Whole-cell proteome of human HEK293T cells [1-276 of 8580]

HEK293T cells are a human embryonic kidney line that carries the SV40 large T antigen and is widely used for protein expression and interaction studies. Whole cells were lysed under denaturing conditions and digested, and the peptides were measured by label-free data-independent acquisition mass spectrometry. Here the line served as a reference for cellular protein levels alongside affinity capture of NEDD8-activated cullin–RING ubiquitin ligases.

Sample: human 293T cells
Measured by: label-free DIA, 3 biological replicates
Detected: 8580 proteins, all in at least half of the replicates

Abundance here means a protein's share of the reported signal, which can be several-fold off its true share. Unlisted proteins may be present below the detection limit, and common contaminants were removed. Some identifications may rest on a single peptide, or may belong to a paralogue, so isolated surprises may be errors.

H2AC18 (Histone H2A type 2-A) [Q6FI13]: 2.8%; ACTG1 (Actin, cytoplasmic 2) [P63261]: 2.1%; H4C1 (Histone H4) [P62805]: 1.3%; H2BC12/H2BC12L/H2BC5/… (Histone H2B type 1-K) [O60814]: 1.3%; EEF1A1 (Elongation factor 1-alpha 1) [P68104]: 1.2%; H2BC20P/H2BC19P (Putative histone H2B type 2-C) [Q6DN03]: 0.86%; GAPDH (Glyceraldehyde-3-phosphate dehydrogenase) [P04406]: 0.8%; RPS27A (Ubiquitin-ribosomal protein eS31 fusion protein) [P62979]: 0.77%; HSPA1A/HSPA1B (Heat shock 70 kDa protein 1A) [P0DMV8]: 0.74%; H1-4 (Histone H1.4) [P10412]: 0.72%; HSPA8 (Heat shock cognate 71 kDa protein) [P11142]: 0.69%; TUBB4B (Tubulin beta-4B chain) [P68371]: 0.67%; TUBA1B (Tubulin alpha-1B chain) [P68363]: 0.66%; ENO1 (Alpha-enolase) [P06733]: 0.55%; HNRNPA2B1 (Heterogeneous nuclear ribonucleoproteins A2/B1) [P22626]: 0.52%; HNRNPA1 (Heterogeneous nuclear ribonucleoprotein A1) [P09651]: 0.5%; H3-3A (Histone H3.3) [P84243]: 0.49%; MIF (Macrophage migration inhibitory factor) [P14174]: 0.48%; HSP90AB1 (Heat shock protein HSP 90-beta) [P08238]: 0.48%; H1-1 (Histone H1.1) [Q02539]: 0.43%; HSPE1 (10 kDa heat shock protein, mitochondrial) [P61604]: 0.39%; HSP90AA1 (Heat shock protein HSP 90-alpha) [P07900]: 0.38%; EIF5A (Eukaryotic translation initiation factor 5A-1) [P63241]: 0.36%; PPIA (Peptidyl-prolyl cis-trans isomerase A) [P62937]: 0.34%; NME2 (Nucleoside diphosphate kinase B) [P22392]: 0.33%; NPM1 (Nucleophosmin) [P06748]: 0.32%.
LDHB (L-lactate dehydrogenase B chain) [P07195]: 0.32%; DDX39B (Spliceosome RNA helicase DDX39B) [Q13838]: 0.31%; ALDOA (Fructose-bisphosphate aldolase A) [P04075]: 0.31%; HNRNPH1 (Heterogeneous nuclear ribonucleoprotein H) [P31943]: 0.31%; HSPD1 (60 kDa heat shock protein, mitochondrial) [P10809]: 0.31%; HNRNPK (Heterogeneous nuclear ribonucleoprotein K) [P61978]: 0.28%; EEF2 (Elongation factor 2) [P13639]: 0.28%; PRDX1 (Peroxiredoxin-1) [Q06830]: 0.27%; LDHA (L-lactate dehydrogenase A chain) [P00338]: 0.27%; HNRNPC (Heterogeneous nuclear ribonucleoproteins C1/C2) [B4DY08]: 0.27%; TUBB (Tubulin beta chain) [P07437]: 0.26%; NCL (Nucleolin) [P19338]: 0.26%; TPI1 (Triosephosphate isomerase) [P60174]: 0.26%; RAN (GTP-binding nuclear protein Ran) [P62826]: 0.26%; RPLP2 (Large ribosomal subunit protein P2) [P05387]: 0.25%; HNRNPD (Heterogeneous nuclear ribonucleoprotein D0) [Q14103]: 0.25%; SLC25A6 (ADP/ATP translocase 3) [P12236]: 0.25%; CKB (Creatine kinase B-type) [P12277]: 0.25%; ATP5F1B (ATP synthase F(1) complex subunit beta, mitochondrial) [P06576]: 0.24%; SOD1 (Superoxide dismutase [Cu-Zn]) [P00441]: 0.23%; YWHAZ (14-3-3 protein zeta/delta) [P63104]: 0.22%; RPL12 (Large ribosomal subunit protein uL11) [P30050]: 0.21%; HSPA5 (Endoplasmic reticulum chaperone BiP) [P11021]: 0.21%; RPS4Y1 (Small ribosomal subunit protein eS4, Y isoform 1) [P22090]: 0.21%; EFTUD2 (116 kDa U5 small nuclear ribonucleoprotein component) [Q15029]: 0.21%; HNRNPU (Heterogeneous nuclear ribonucleoprotein U) [Q00839]: 0.2%.
RPSA (Small ribosomal subunit protein uS2) [P08865]: 0.2%; PRDX3 (Thioredoxin-dependent peroxide reductase, mitochondrial) [P30048]: 0.19%; PKM (Pyruvate kinase PKM) [P14618]: 0.19%; RPS20 (Small ribosomal subunit protein uS10) [P60866]: 0.19%; RPS14 (Small ribosomal subunit protein uS11) [P62263]: 0.19%; TXN (Thioredoxin) [P10599]: 0.18%; BGN (Biglycan) [P21810]: 0.18%; PGAM1 (Phosphoglycerate mutase 1) [P18669]: 0.18%; EIF4A1 (Eukaryotic initiation factor 4A-I) [P60842]: 0.18%; PFN1 (Profilin-1) [P07737]: 0.18%; YWHAE (14-3-3 protein epsilon) [P62258]: 0.17%; RDX (Radixin) [P35241]: 0.16%; RPL8 (Large ribosomal subunit protein uL2) [P62917]: 0.16%; PHGDH (D-3-phosphoglycerate dehydrogenase) [O43175]: 0.16%; HMGB1 (High mobility group protein B1) [P09429]: 0.16%; RPS9 (Small ribosomal subunit protein uS4) [P46781]: 0.16%; RPL27A (Large ribosomal subunit protein uL15) [P46776]: 0.16%; RPS18 (Small ribosomal subunit protein uS13) [P62269]: 0.16%; TUBB3 (Tubulin beta-3 chain) [Q13509]: 0.16%; RPS19 (Small ribosomal subunit protein eS19) [P39019]: 0.16%; RPS10-NUDT3 (RPS10-NUDT3 readthrough) [A0A1W2PQS6]: 0.15%; RPL17 (Large ribosomal subunit protein uL22) [P18621]: 0.15%; KHSRP (Far upstream element-binding protein 2) [Q92945]: 0.15%; RPS3A (Small ribosomal subunit protein eS1) [P61247]: 0.15%; PTGES3 (Prostaglandin E synthase 3) [Q15185]: 0.15%; HSP90B1 (Endoplasmin) [P14625]: 0.15%.
RPS12 (Small ribosomal subunit protein eS12) [P25398]: 0.15%; CSE1L (Exportin-2) [P55060]: 0.15%; RPS13 (Small ribosomal subunit protein uS15) [P62277]: 0.15%; PDIA3 (Protein disulfide-isomerase A3) [P30101]: 0.14%; RPLP1 (Large ribosomal subunit protein P1) [P05386]: 0.14%; ATP5F1A (ATP synthase F(1) complex subunit alpha, mitochondrial) [P25705]: 0.14%; DMTN (Dematin) [Q08495]: 0.14%; DHX9 (ATP-dependent RNA helicase A) [Q08211]: 0.14%; hCG_1984214 (HCG1984214, isoform CRA_a) [I3L0E3]: 0.14%; TUBAL3 (Tubulin alpha chain-like 3) [A6NHL2]: 0.14%; HSPA9 (Stress-70 protein, mitochondrial) [P38646]: 0.14%; GOLM1 (Golgi membrane protein 1) [Q8NBJ4]: 0.14%; HNRNPAB (Heterogeneous nuclear ribonucleoprotein A/B) [Q99729]: 0.14%; PCBP2 (Poly(rC)-binding protein 2) [Q15366]: 0.14%; GLO1 (Lactoylglutathione lyase) [Q04760]: 0.13%; RPL4 (Large ribosomal subunit protein uL4) [P36578]: 0.13%; DDT (D-dopachrome decarboxylase) [P30046]: 0.13%; SRSF3 (Serine/arginine-rich splicing factor 3) [P84103]: 0.13%; RPS25 (Small ribosomal subunit protein eS25) [P62851]: 0.13%; GTF3C4 (General transcription factor 3C polypeptide 4) [Q9UKN8]: 0.13%; VIM (Vimentin) [P08670]: 0.13%; NME1 (Nucleoside diphosphate kinase A) [P15531]: 0.13%; CCT8 (T-complex protein 1 subunit theta) [P50990]: 0.13%; EEF1G (Elongation factor 1-gamma) [P26641]: 0.13%; CFL1 (Cofilin-1) [P23528]: 0.13%; MDH2 (Malate dehydrogenase, mitochondrial) [P40926]: 0.13%.
GNAI3 (Guanine nucleotide-binding protein G(i) subunit alpha-3) [P08754]: 0.13%; RPL23 (Large ribosomal subunit protein uL14) [P62829]: 0.13%; TRIM4 (E3 ubiquitin-protein ligase TRIM4) [Q9C037]: 0.13%; RPL26 (Large ribosomal subunit protein uL24) [P61254]: 0.12%; PRDX6 (Peroxiredoxin-6) [P30041]: 0.12%; RPL7A (Large ribosomal subunit protein eL8) [P62424]: 0.12%; CCT2 (T-complex protein 1 subunit beta) [P78371]: 0.12%; PTBP1 (Polypyrimidine tract-binding protein 1) [P26599]: 0.12%; CCT3 (T-complex protein 1 subunit gamma) [P49368]: 0.12%; RPS7 (Small ribosomal subunit protein eS7) [P62081]: 0.12%; YBX3 (Y-box-binding protein 3) [P16989]: 0.12%; SERBP1 (SERPINE1 mRNA-binding protein 1) [Q8NC51]: 0.12%; SUMO3 (Small ubiquitin-related modifier 3) [P55854]: 0.12%; PPIF (Peptidyl-prolyl cis-trans isomerase F, mitochondrial) [P30405]: 0.12%; RACK1 (Small ribosomal subunit protein RACK1) [P63244]: 0.12%; RPL3 (Large ribosomal subunit protein uL3) [P39023]: 0.11%; NMNAT1 (Nicotinamide/nicotinic acid mononucleotide adenylyltransferase 1) [Q9HAN9]: 0.11%; TAF15 (TATA-binding protein-associated factor 2N) [Q92804]: 0.11%; CALM1/CALM2/CALM3 (Calmodulin-1) [P0DP23]: 0.11%; CALR (Calreticulin) [P27797]: 0.11%; C1QBP (Complement component 1 Q subcomponent-binding protein, mitochondrial) [Q07021]: 0.11%; RPL14 (Large ribosomal subunit protein eL14) [P50914]: 0.11%; ANXA5 (Annexin A5) [P08758]: 0.11%; PGK1 (Phosphoglycerate kinase 1) [P00558]: 0.11%; SET (Protein SET) [Q01105]: 0.11%; RPL10A (Large ribosomal subunit protein uL1) [P62906]: 0.11%.
GSTP1 (Glutathione S-transferase P) [P09211]: 0.11%; ANP32A (Acidic leucine-rich nuclear phosphoprotein 32 family member A) [P39687]: 0.11%; HNRNPA3 (Heterogeneous nuclear ribonucleoprotein A3) [P51991]: 0.11%; G3BP1 (Ras GTPase-activating protein-binding protein 1) [Q13283]: 0.1%; RPS5 (Small ribosomal subunit protein uS7) [P46782]: 0.1%; RCC1 (Regulator of chromosome condensation) [P18754]: 0.1%; SRSF1 (Serine/arginine-rich splicing factor 1) [Q07955]: 0.1%; RPS28 (Small ribosomal subunit protein eS28) [P62857]: 0.1%; RPS4X (Small ribosomal subunit protein eS4, X isoform) [P62701]: 0.1%; RPL15 (Large ribosomal subunit protein eL15) [P61313]: 0.1%; ILF3 (Interleukin enhancer-binding factor 3) [Q12906]: 0.1%; DDX5 (Probable ATP-dependent RNA helicase DDX5) [P17844]: 0.099%; ALYREF (THO complex subunit 4) [E9PB61]: 0.099%; VAPB (Vesicle-associated membrane protein-associated protein B/C) [O95292]: 0.098%; TUBB6 (Tubulin beta-6 chain) [Q9BUF5]: 0.097%; IMPDH2 (Inosine-5'-monophosphate dehydrogenase 2) [P12268]: 0.097%; EIF4A2 (Eukaryotic initiation factor 4A-II) [Q14240]: 0.097%; RPS6 (Small ribosomal subunit protein eS6) [P62753]: 0.097%; RPL13 (Large ribosomal subunit protein eL13) [P26373]: 0.096%; PCNA (Proliferating cell nuclear antigen) [P12004]: 0.096%; P4HB (Protein disulfide-isomerase) [P07237]: 0.095%; SYNCRIP (Heterogeneous nuclear ribonucleoprotein Q) [O60506]: 0.095%; PABPC1 (Polyadenylate-binding protein 1) [P11940]: 0.095%; YBX1 (Y-box-binding protein 1) [P67809]: 0.095%; ATP1A1 (Sodium/potassium-transporting ATPase subunit alpha-1) [P05023]: 0.095%; RPLP0 (Large ribosomal subunit protein uL10) [P05388]: 0.095%.
RPL38 (Large ribosomal subunit protein eL38) [P63173]: 0.095%; NONO (Non-POU domain-containing octamer-binding protein) [Q15233]: 0.094%; ATAD2 (ATPase family AAA domain-containing protein 2) [Q6PL18]: 0.094%; PA2G4 (Proliferation-associated protein 2G4) [Q9UQ80]: 0.094%; RPL19 (Large ribosomal subunit protein eL19) [P84098]: 0.094%; RPS23 (Small ribosomal subunit protein uS12) [P62266]: 0.093%; EEF1B2 (Elongation factor 1-beta) [P24534]: 0.093%; CCT4 (T-complex protein 1 subunit delta) [P50991]: 0.093%; RPS27 (Small ribosomal subunit protein eS27) [P42677]: 0.092%; CCT7 (T-complex protein 1 subunit eta) [Q99832]: 0.091%; KRT18 (Keratin, type I cytoskeletal 18) [P05783]: 0.091%; PARP1 (Poly [ADP-ribose] polymerase 1) [P09874]: 0.091%; DDX17 (Probable ATP-dependent RNA helicase DDX17) [Q92841]: 0.09%; BAIAP2 (BAR/IMD domain-containing adapter protein 2) [Q9UQB8]: 0.09%; GSTO1 (Glutathione S-transferase omega-1) [P78417]: 0.09%; G3BP2 (Ras GTPase-activating protein-binding protein 2) [Q9UN86]: 0.09%; MDH1 (Malate dehydrogenase, cytoplasmic) [P40925]: 0.089%; RPS2 (Small ribosomal subunit protein uS5) [P15880]: 0.089%; KPNA2 (Importin subunit alpha-1) [P52292]: 0.088%; PHB1 (Prohibitin 1) [P35232]: 0.088%; CANX (Calnexin) [P27824]: 0.088%; PGRMC1 (Membrane-associated progesterone receptor component 1) [O00264]: 0.087%; DDX21 (Nucleolar RNA helicase 2) [Q9NR30]: 0.087%; RPS21 (Small ribosomal subunit protein eS21) [P63220]: 0.086%; PRDX2 (Peroxiredoxin-2) [P32119]: 0.086%; MYL6 (Myosin light polypeptide 6) [P60660]: 0.085%.
HAS1 (Hyaluronan synthase 1) [Q92839]: 0.085%; H3-7 (Histone H3-7) [Q5TEC6]: 0.085%; SSB (Lupus La protein) [P05455]: 0.085%; RBBP7 (Histone-binding protein RBBP7) [Q16576]: 0.085%; EEF1D (Elongation factor 1-delta) [P29692]: 0.085%; XRCC6 (X-ray repair cross-complementing protein 6) [P12956]: 0.084%; ACLY (ATP-citrate synthase) [P53396]: 0.084%; PPA1 (Inorganic pyrophosphatase) [Q15181]: 0.084%; RPL6 (Large ribosomal subunit protein eL6) [Q02878]: 0.084%; TMPO (Lamina-associated polypeptide 2, isoforms beta/gamma) [P42167]: 0.083%; PPIB (Peptidyl-prolyl cis-trans isomerase B) [P23284]: 0.083%; RPL5 (Large ribosomal subunit protein uL18) [P46777]: 0.083%; SNU13 (Ribonucloprotein) [A0A3B3IUA2]: 0.083%; SFPQ (Splicing factor, proline- and glutamine-rich) [P23246]: 0.083%; MACROH2A1 (Core histone macro-H2A.1) [O75367]: 0.083%; MAT2A (S-adenosylmethionine synthase isoform type-2) [P31153]: 0.083%; ARF1 (ADP-ribosylation factor 1) [P84077]: 0.082%; CNTRL (Centriolin) [Q7Z7A1]: 0.082%; H2AC21 (Histone H2A type 2-B) [Q8IUE6]: 0.081%; RPL18A (Large ribosomal subunit protein eL20) [Q02543]: 0.081%; RPL7 (Large ribosomal subunit protein uL30) [P18124]: 0.081%; HNRNPL (Heterogeneous nuclear ribonucleoprotein L) [P14866]: 0.081%; RPL10 (Large ribosomal subunit protein uL16) [P27635]: 0.081%; UBE2N (Ubiquitin-conjugating enzyme E2 N) [P61088]: 0.08%; HNRNPDL (Heterogeneous nuclear ribonucleoprotein D-like) [O14979]: 0.078%; RPS11 (Small ribosomal subunit protein uS17) [P62280]: 0.078%.
RPS15A (Small ribosomal subunit protein uS8) [P62244]: 0.077%; RPS8 (Small ribosomal subunit protein eS8) [P62241]: 0.077%; DDX50 (ATP-dependent RNA helicase DDX50) [Q9BQ39]: 0.077%; PAICS (Bifunctional phosphoribosylaminoimidazole carboxylase/phosphoribosylaminoimidazole succinocarboxamide synthetase) [P22234]: 0.077%; H2AZ1/H2AZ2 (Histone H2A.Z) [P0C0S5]: 0.076%; RPL18 (Large ribosomal subunit protein eL18) [Q07020]: 0.076%; SPRY1 (Protein sprouty homolog 1) [O43609]: 0.076%; YARS1 (Tyrosine--tRNA ligase, cytoplasmic) [P54577]: 0.076%; AK2 (Adenylate kinase 2, mitochondrial) [P54819]: 0.075%; RPL21 (Large ribosomal subunit protein eL21) [P46778]: 0.075%; RANGAP1 (Ran GTPase-activating protein 1) [P46060]: 0.075%; HMGB3 (High mobility group protein B3) [O15347]: 0.075%; CLTC (Clathrin heavy chain 1) [Q00610]: 0.075%; RPL31 (Large ribosomal subunit protein eL31) [P62899]: 0.075%; EIF3G (Eukaryotic translation initiation factor 3 subunit G) [O75821]: 0.075%; TRIM28 (Transcription intermediary factor 1-beta) [Q13263]: 0.075%; NID1 (Nidogen-1) [P14543]: 0.075%; NACA (Nascent polypeptide-associated complex subunit alpha, muscle-specific form) [E9PAV3]: 0.074%; HNRNPF (Heterogeneous nuclear ribonucleoprotein F) [P52597]: 0.074%; PHF6 (PHD finger protein 6) [Q8IWS0]: 0.074%; PEBP1 (Phosphatidylethanolamine-binding protein 1) [P30086]: 0.074%; GDI2 (Rab GDP dissociation inhibitor beta) [P50395]: 0.074%; STIP1 (Stress-induced-phosphoprotein 1) [P31948]: 0.074%; U2AF2 (Splicing factor U2AF 65 kDa subunit) [P26368]: 0.074%; HNRNPM (Heterogeneous nuclear ribonucleoprotein M) [P52272]: 0.074%; FUBP1 (Far upstream element-binding protein 1) [Q96AE4]: 0.073%.
RANBP1 (Ran-specific GTPase-activating protein) [P43487]: 0.073%; SLC25A5 (ADP/ATP translocase 2) [P05141]: 0.073%; MYH9 (Myosin-9) [P35579]: 0.073%; TAGLN2 (Transgelin-2) [P37802]: 0.072%; AHCY (Adenosylhomocysteinase) [P23526]: 0.072%; H3C15 (Histone H3.2) [Q71DI3]: 0.072%; TKT (Transketolase) [P29401]: 0.071%; SRSF11 (Serine/arginine-rich splicing factor 11) [Q05519]: 0.071%; PCBP1 (Poly(rC)-binding protein 1) [Q15365]: 0.071%; HNRNPA0 (Heterogeneous nuclear ribonucleoprotein A0) [Q13151]: 0.071%; H2BC26 (Histone H2B type 3-B) [Q8N257]: 0.071%; RPS3 (Small ribosomal subunit protein uS3) [P23396]: 0.07%; RPL11 (Large ribosomal subunit protein uL5) [P62913]: 0.07%; ALDH2 (Aldehyde dehydrogenase, mitochondrial) [P05091]: 0.07%; NAP1L1 (Nucleosome assembly protein 1-like 1) [P55209]: 0.069%; HSPA4 (Heat shock 70 kDa protein 4) [P34932]: 0.069%; EIF3C (Eukaryotic translation initiation factor 3 subunit C) [Q99613]: 0.069%; HPRT1 (Hypoxanthine-guanine phosphoribosyltransferase) [P00492]: 0.069%; NASP (Nuclear autoantigenic sperm protein) [P49321]: 0.068%; IPO5 (Importin-5) [O00410]: 0.068%; DDX3X (ATP-dependent RNA helicase DDX3X) [O00571]: 0.068%; FSHR (Follicle-stimulating hormone receptor) [P23945]: 0.067%; PDIA6 (Protein disulfide-isomerase A6) [Q15084]: 0.067%; KPNB1 (Importin subunit beta-1) [Q14974]: 0.067%; RPL9 (Large ribosomal subunit protein uL6) [P32969]: 0.067%; PDCD5 (Programmed cell death protein 5) [O14737]: 0.066%.
ETFA (Electron transfer flavoprotein subunit alpha, mitochondrial) [P13804]: 0.066%; RPL24 (Large ribosomal subunit protein eL24) [P83731]: 0.065%; DNAJA1 (DnaJ homolog subfamily A member 1) [P31689]: 0.065%; EIF1 (Eukaryotic translation initiation factor 1) [P41567]: 0.065%; PGD (6-phosphogluconate dehydrogenase, decarboxylating) [P52209]: 0.065%; PRDX4 (Peroxiredoxin-4) [Q13162]: 0.064%; PRMT7 (Protein arginine N-methyltransferase 7) [Q9NVM4]: 0.064%; ATIC (Bifunctional purine biosynthesis protein ATIC) [P31939]: 0.064%; SND1 (Staphylococcal nuclease domain-containing protein 1) [Q7KZF4]: 0.064%; RBM25 (RNA-binding protein 25) [P49756]: 0.064%; PFAS (Phosphoribosylformylglycinamidine synthase) [O15067]: 0.064%; ANP32B (Acidic leucine-rich nuclear phosphoprotein 32 family member B) [Q92688]: 0.063%; EIF3B (Eukaryotic translation initiation factor 3 subunit B) [P55884]: 0.063%; LGALS9 (Galectin-9) [O00182]: 0.063%; RPL22 (Large ribosomal subunit protein eL22) [P35268]: 0.063%; PRKCSH (Glucosidase 2 subunit beta) [P14314]: 0.063%.

Histones, cytoplasmic actin, translation elongation factors, glycolytic enzymes and heat shock chaperones lead the list, as expected for a fast-growing cultured line. Creatine kinase B and macrophage migration inhibitory factor also rank high.